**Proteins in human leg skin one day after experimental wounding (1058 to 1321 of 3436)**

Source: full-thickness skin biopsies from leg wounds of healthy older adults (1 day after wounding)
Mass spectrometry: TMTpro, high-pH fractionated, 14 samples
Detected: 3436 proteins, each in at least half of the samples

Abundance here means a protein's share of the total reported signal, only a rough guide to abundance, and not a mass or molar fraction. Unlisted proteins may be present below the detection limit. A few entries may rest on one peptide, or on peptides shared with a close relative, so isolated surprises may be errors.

| rank | gene | abundance (%) | found in |
| --- | --- | --- | --- |
| 1058 | COL4A1 | 0.018 | 14/14 |
| 1059 | HNRNPH3 | 0.018 | 14/14 |
| 1060 | RPS24 | 0.018 | 14/14 |
| 1061 | PIP | 0.018 | 14/14 |
| 1062 | MRC1 | 0.018 | 14/14 |
| 1063 | RPS8 | 0.018 | 14/14 |
| 1064 | RTRAF | 0.018 | 14/14 |
| 1065 | AAMDC | 0.018 | 14/14 |
| 1066 | ERH | 0.018 | 14/14 |
| 1067 | STAT1 | 0.018 | 14/14 |
| 1068 | METAP2 | 0.018 | 14/14 |
| 1069 | SUCLG1 | 0.018 | 14/14 |
| 1070 | SMAP | 0.018 | 14/14 |
| 1071 | PSMC6 | 0.018 | 14/14 |
| 1072 | EIF3D | 0.018 | 14/14 |
| 1073 | SEC31A | 0.018 | 14/14 |
| 1074 | GYG1 | 0.018 | 14/14 |
| 1075 | UBXN1 | 0.018 | 14/14 |
| 1076 | RPA1 | 0.017 | 14/14 |
| 1077 | NAPA | 0.017 | 14/14 |
| 1078 | RBM25 | 0.017 | 14/14 |
| 1079 | MAN2B1 | 0.017 | 14/14 |
| 1080 | SEC23A | 0.017 | 14/14 |
| 1081 | COPG1 | 0.017 | 14/14 |
| 1082 | PSMB3 | 0.017 | 14/14 |
| 1083 | HSD17B10 | 0.017 | 14/14 |
| 1084 | PSMD11 | 0.017 | 14/14 |
| 1085 | GPX1 | 0.017 | 14/14 |
| 1086 | PDHB | 0.017 | 14/14 |
| 1087 | RTCB | 0.017 | 14/14 |
| 1088 | ATP6V1B2 | 0.017 | 14/14 |
| 1089 | MAT2A | 0.017 | 14/14 |
| 1090 | SF3B1 | 0.017 | 14/14 |
| 1091 | PLBD2 | 0.017 | 14/14 |
| 1092 | LUC7L2 | 0.017 | 14/14 |
| 1093 | HNRNPA0 | 0.017 | 14/14 |
| 1094 | PREP | 0.017 | 14/14 |
| 1095 | CALB2 | 0.017 | 14/14 |
| 1096 | RPL24 | 0.017 | 14/14 |
| 1097 | DNASE2 | 0.017 | 14/14 |
| 1098 | HARS1 | 0.017 | 14/14 |
| 1099 | RPL29 | 0.017 | 14/14 |
| 1100 | COL4A2 | 0.017 | 14/14 |
| 1101 | TIMP2 | 0.017 | 14/14 |
| 1102 | EIF3F | 0.017 | 14/14 |
| 1103 | SLC25A1 | 0.017 | 14/14 |
| 1104 | STX7 | 0.017 | 14/14 |
| 1105 | ELAVL1 | 0.017 | 14/14 |
| 1106 | CD99 | 0.017 | 14/14 |
| 1107 | PRDX4 | 0.017 | 14/14 |
| 1108 | JCHAIN | 0.017 | 14/14 |
| 1109 | RAB6A | 0.017 | 14/14 |
| 1110 | HMOX1 | 0.017 | 14/14 |
| 1111 | TJP1 | 0.017 | 14/14 |
| 1112 | RPL7A | 0.017 | 14/14 |
| 1113 | BSG | 0.017 | 14/14 |
| 1114 | PTGES3 | 0.017 | 14/14 |
| 1115 | IMPA1 | 0.017 | 14/14 |
| 1116 | PSMD10 | 0.017 | 14/14 |
| 1117 | ACIN1 | 0.017 | 14/14 |
| 1118 | PALM2AKAP2 | 0.017 | 14/14 |
| 1119 | PFKP | 0.016 | 14/14 |
| 1120 | FKBP4 | 0.016 | 14/14 |
| 1121 | RPL35A | 0.016 | 14/14 |
| 1122 | HLA-B | 0.016 | 14/14 |
| 1123 | FAH | 0.016 | 14/14 |
| 1124 | ITGAM | 0.016 | 14/14 |
| 1125 | EML2 | 0.016 | 14/14 |
| 1126 | FLOT1 | 0.016 | 14/14 |
| 1127 | PGLYRP2 | 0.016 | 14/14 |
| 1128 | IGHV4-4 | 0.016 | 14/14 |
| 1129 | RPL15 | 0.016 | 14/14 |
| 1130 | TIMM8A | 0.016 | 14/14 |
| 1131 | UBA2 | 0.016 | 14/14 |
| 1132 | CLINT1 | 0.016 | 14/14 |
| 1133 | ABLIM1 | 0.016 | 14/14 |
| 1134 | ABCE1 | 0.016 | 14/14 |
| 1135 | EPS15L1 | 0.016 | 14/14 |
| 1136 | P3H1 | 0.016 | 14/14 |
| 1137 | C1QBP | 0.016 | 14/14 |
| 1138 | DDX17 | 0.016 | 14/14 |
| 1139 | CSDE1 | 0.016 | 14/14 |
| 1140 | FN3KRP | 0.016 | 14/14 |
| 1141 | CCS | 0.016 | 14/14 |
| 1142 | OTUB1 | 0.016 | 14/14 |
| 1143 | SORBS3 | 0.016 | 14/14 |
| 1144 | FLOT2 | 0.016 | 14/14 |
| 1145 | TUBA4A | 0.016 | 14/14 |
| 1146 | LIPE | 0.016 | 14/14 |
| 1147 | ITGAV | 0.016 | 14/14 |
| 1148 | GART | 0.016 | 14/14 |
| 1149 | PSMD12 | 0.016 | 14/14 |
| 1150 | HLA-DRB1 | 0.016 | 14/14 |
| 1151 | NAPRT | 0.016 | 14/14 |
| 1152 | A2ML1 | 0.016 | 14/14 |
| 1153 | AIF1 | 0.016 | 14/14 |
| 1154 | CD59 | 0.016 | 14/14 |
| 1155 | PITPNA | 0.016 | 14/14 |
| 1156 | PPP3CA | 0.016 | 14/14 |
| 1157 | PLA2G2A | 0.016 | 14/14 |
| 1158 | SNU13 | 0.016 | 14/14 |
| 1159 | CSE1L | 0.016 | 14/14 |
| 1160 | TMED10 | 0.016 | 14/14 |
| 1161 | MNDA | 0.016 | 14/14 |
| 1162 | TWF1 | 0.015 | 14/14 |
| 1163 | CTNNBIP1 | 0.015 | 14/14 |
| 1164 | TPP1 | 0.015 | 14/14 |
| 1165 | CD9 | 0.015 | 14/14 |
| 1166 | RECQL | 0.015 | 14/14 |
| 1167 | G3BP1 | 0.015 | 14/14 |
| 1168 | COMT | 0.015 | 14/14 |
| 1169 | ERP29 | 0.015 | 14/14 |
| 1170 | FERMT3 | 0.015 | 14/14 |
| 1171 | CST3 | 0.015 | 14/14 |
| 1172 | RPS16 | 0.015 | 14/14 |
| 1173 | ATRN | 0.015 | 14/14 |
| 1174 | DST | 0.015 | 14/14 |
| 1175 | PDCD6 | 0.015 | 14/14 |
| 1176 | MUCL1 | 0.015 | 14/14 |
| 1177 | APOC3 | 0.015 | 14/14 |
| 1178 | SELENOP | 0.015 | 14/14 |
| 1179 | GPD2 | 0.015 | 14/14 |
| 1180 | TACSTD2 | 0.015 | 14/14 |
| 1181 | HINT2 | 0.015 | 14/14 |
| 1182 | IGKV3-20 | 0.015 | 14/14 |
| 1183 | ALDH3A1 | 0.015 | 14/14 |
| 1184 | DNM1L | 0.015 | 14/14 |
| 1185 | UCHL3 | 0.015 | 14/14 |
| 1186 | TOLLIP | 0.015 | 14/14 |
| 1187 | CNP | 0.015 | 14/14 |
| 1188 | NSF | 0.015 | 14/14 |
| 1189 | IGLV3-19 | 0.015 | 14/14 |
| 1190 | U2AF1 | 0.015 | 14/14 |
| 1191 | FSTL1 | 0.015 | 14/14 |
| 1192 | FBL | 0.015 | 14/14 |
| 1193 | RALA | 0.015 | 14/14 |
| 1194 | DDT | 0.015 | 14/14 |
| 1195 | RAB1B | 0.015 | 14/14 |
| 1196 | RPL14 | 0.014 | 14/14 |
| 1197 | ACADS | 0.014 | 14/14 |
| 1198 | NIPSNAP3A | 0.014 | 14/14 |
| 1199 | BZW1 | 0.014 | 14/14 |
| 1200 | PXN | 0.014 | 14/14 |
| 1201 | TBCB | 0.014 | 14/14 |
| 1202 | ELOB | 0.014 | 14/14 |
| 1203 | VWA5A | 0.014 | 14/14 |
| 1204 | EFHD2 | 0.014 | 14/14 |
| 1205 | PCBP2 | 0.014 | 14/14 |
| 1206 | MAOA | 0.014 | 14/14 |
| 1207 | LYPLA1 | 0.014 | 14/14 |
| 1208 | AKR1C2 | 0.014 | 14/14 |
| 1209 | SRP9 | 0.014 | 14/14 |
| 1210 | LOX | 0.014 | 14/14 |
| 1211 | ATP2A2 | 0.014 | 14/14 |
| 1212 | LYVE1 | 0.014 | 14/14 |
| 1213 | EIF2S2 | 0.014 | 14/14 |
| 1214 | TOM1L2 | 0.014 | 14/14 |
| 1215 | PICALM | 0.014 | 14/14 |
| 1216 | APOC2 | 0.014 | 14/14 |
| 1217 | EPB42 | 0.014 | 14/14 |
| 1218 | SHTN1 | 0.014 | 14/14 |
| 1219 | ETFB | 0.014 | 14/14 |
| 1220 | IPO5 | 0.014 | 14/14 |
| 1221 | CDC5L | 0.014 | 14/14 |
| 1222 | HOPX | 0.014 | 14/14 |
| 1223 | TWF2 | 0.014 | 14/14 |
| 1224 | STAT3 | 0.014 | 14/14 |
| 1225 | CYRIB | 0.014 | 14/14 |
| 1226 | DAG1 | 0.014 | 10/14 |
| 1227 | RUFY1 | 0.014 | 14/14 |
| 1228 | GPX4 | 0.014 | 14/14 |
| 1229 | CAMP | 0.014 | 14/14 |
| 1230 | LAMB1 | 0.014 | 14/14 |
| 1231 | MAP7 | 0.014 | 14/14 |
| 1232 | SORD | 0.014 | 14/14 |
| 1233 | DDI2 | 0.014 | 14/14 |
| 1234 | CD14 | 0.014 | 14/14 |
| 1235 | VPS4B | 0.014 | 14/14 |
| 1236 | DDOST | 0.014 | 14/14 |
| 1237 | PPP5C | 0.014 | 14/14 |
| 1238 | MAGOH | 0.014 | 14/14 |
| 1239 | S100A9 | 0.014 | 14/14 |
| 1240 | UQCRFS1 | 0.014 | 14/14 |
| 1241 | PRPS1 | 0.014 | 14/14 |
| 1242 | SARNP | 0.014 | 14/14 |
| 1243 | HGS | 0.014 | 14/14 |
| 1244 | SGSH | 0.014 | 10/14 |
| 1245 | ARF5 | 0.014 | 14/14 |
| 1246 | CYB5A | 0.014 | 14/14 |
| 1247 | RPL21 | 0.014 | 14/14 |
| 1248 | MXRA7 | 0.014 | 14/14 |
| 1249 | ACADM | 0.014 | 14/14 |
| 1250 | BCAT2 | 0.014 | 14/14 |
| 1251 | ASPRV1 | 0.014 | 14/14 |
| 1252 | LCN2 | 0.014 | 14/14 |
| 1253 | RAD23A | 0.014 | 14/14 |
| 1254 | COPS4 | 0.014 | 14/14 |
| 1255 | RAB18 | 0.014 | 14/14 |
| 1256 | PAFAH1B2 | 0.014 | 14/14 |
| 1257 | RCC2 | 0.014 | 14/14 |
| 1258 | NPTN | 0.014 | 14/14 |
| 1259 | C8G | 0.014 | 14/14 |
| 1260 | HMGB2 | 0.013 | 14/14 |
| 1261 | AQP1 | 0.013 | 14/14 |
| 1262 | LSM8 | 0.013 | 14/14 |
| 1263 | ITGA1 | 0.013 | 14/14 |
| 1264 | WFDC12 | 0.013 | 14/14 |
| 1265 | GSTM2 | 0.013 | 14/14 |
| 1266 | PDLIM4 | 0.013 | 14/14 |
| 1267 | PTPN6 | 0.013 | 14/14 |
| 1268 | SCFD1 | 0.013 | 14/14 |
| 1269 | EIF3I | 0.013 | 14/14 |
| 1270 | NDUFS1 | 0.013 | 14/14 |
| 1271 | BICD2 | 0.013 | 14/14 |
| 1272 | SNRPG | 0.013 | 14/14 |
| 1273 | NUCB2 | 0.013 | 14/14 |
| 1274 | RPL34 | 0.013 | 14/14 |
| 1275 | GDI1 | 0.013 | 14/14 |
| 1276 | MTPN | 0.013 | 14/14 |
| 1277 | BCLAF1 | 0.013 | 14/14 |
| 1278 | IGHV4-28 | 0.013 | 14/14 |
| 1279 | A0A0B4J2D5 | 0.013 | 14/14 |
| 1280 | F10 | 0.013 | 14/14 |
| 1281 | CTSZ | 0.013 | 14/14 |
| 1282 | LAMP2 | 0.013 | 14/14 |
| 1283 | ADI1 | 0.013 | 14/14 |
| 1284 | CAMK2D | 0.013 | 14/14 |
| 1285 | EIF5 | 0.013 | 14/14 |
| 1286 | MGLL | 0.013 | 14/14 |
| 1287 | SSRP1 | 0.013 | 14/14 |
| 1288 | NAP1L1 | 0.013 | 14/14 |
| 1289 | RPL35 | 0.013 | 14/14 |
| 1290 | ACBD3 | 0.013 | 14/14 |
| 1291 | NACA | 0.013 | 14/14 |
| 1292 | HEXA | 0.013 | 14/14 |
| 1293 | PTPRC | 0.013 | 14/14 |
| 1294 | F13B | 0.013 | 14/14 |
| 1295 | APPL1 | 0.013 | 14/14 |
| 1296 | ANK2 | 0.013 | 14/14 |
| 1297 | PFDN2 | 0.013 | 14/14 |
| 1298 | TCEA1 | 0.013 | 14/14 |
| 1299 | YBX3 | 0.013 | 14/14 |
| 1300 | SRP14 | 0.013 | 14/14 |
| 1301 | LGALSL | 0.013 | 14/14 |
| 1302 | SERPINA4 | 0.013 | 14/14 |
| 1303 | EIF6 | 0.013 | 14/14 |
| 1304 | DUT | 0.013 | 14/14 |
| 1305 | FGL2 | 0.013 | 14/14 |
| 1306 | SUCLA2 | 0.013 | 14/14 |
| 1307 | GPNMB | 0.013 | 14/14 |
| 1308 | CYP27C1 | 0.013 | 14/14 |
| 1309 | ELANE | 0.012 | 14/14 |
| 1310 | PSPC1 | 0.012 | 14/14 |
| 1311 | GNPDA1 | 0.012 | 14/14 |
| 1312 | PDLIM2 | 0.012 | 14/14 |
| 1313 | PTPN11 | 0.012 | 14/14 |
| 1314 | NOLC1 | 0.012 | 14/14 |
| 1315 | PSMD6 | 0.012 | 14/14 |
| 1316 | ERLIN2 | 0.012 | 14/14 |
| 1317 | HPCAL1 | 0.012 | 14/14 |
| 1318 | RUVBL1 | 0.012 | 14/14 |
| 1319 | H1-10 | 0.012 | 14/14 |
| 1320 | PRKACA | 0.012 | 14/14 |
| 1321 | FKBP7 | 0.012 | 14/14 |